Pseudomonas aeruginosa PA14_16800 (Putative efflux transmembrane protein) [A0A0H2ZEL2]

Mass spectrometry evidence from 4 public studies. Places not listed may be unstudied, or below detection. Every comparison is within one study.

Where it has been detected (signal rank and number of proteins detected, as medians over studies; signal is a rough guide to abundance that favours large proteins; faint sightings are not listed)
• cultured cells  #2200 of 3600 (2 studies, 1800 to 2500)

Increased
• nutrient-replete growth vs 48 h nitrogen starvation, in Pseudomonas aeruginosa UCBPP-PA14 cells in MOPS minimal medium: 1.7-fold (n=4)
• 6 h vs 1 h of growth, in Pseudomonas aeruginosa PA14 liquid cultures: 6.3-fold (n=4)
• 10 h vs 1 h of growth, in Pseudomonas aeruginosa PA14 liquid cultures: 4-fold (n=4)

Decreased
• 10 µM calprotectin vs untreated, in Pseudomonas aeruginosa PA14 cells grown in metal-replete chemically defined medium: 1.7-fold (n=5)